Palmitate versus vehicle: extramitochondrial buffer of isolated mouse skeletal muscle mitochondria after 20 minutes

Mitochondria isolated from female C57BL/6J mouse skeletal muscle were incubated for 20 minutes with 19 µM palmitate or with the ethanol vehicle alone. The buffer surrounding the mitochondria was then separated by centrifugation and profiled by GC-MS. Before palmitate can be oxidized it is activated to palmitoyl-CoA by acyl-CoA synthetase, which consumes ATP.

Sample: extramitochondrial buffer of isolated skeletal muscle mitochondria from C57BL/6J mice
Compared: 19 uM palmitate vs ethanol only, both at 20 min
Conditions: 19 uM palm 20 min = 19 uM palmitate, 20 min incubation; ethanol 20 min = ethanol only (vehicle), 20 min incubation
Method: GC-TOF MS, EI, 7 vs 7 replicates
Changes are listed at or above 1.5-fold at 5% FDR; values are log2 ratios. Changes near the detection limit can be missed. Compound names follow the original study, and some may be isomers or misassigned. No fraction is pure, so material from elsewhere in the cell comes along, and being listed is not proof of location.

Of 51 compounds compared, 1 was higher and none lower in “19 uM palm 20 min” than in “ethanol 20 min”.

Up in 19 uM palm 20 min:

| name | log2 ratio |
| --- | --- |
| AMP | +2.4 |

AMP rose in the buffer. That fits the acyl-CoA synthetase reaction, which splits ATP into AMP and pyrophosphate while activating each fatty acid.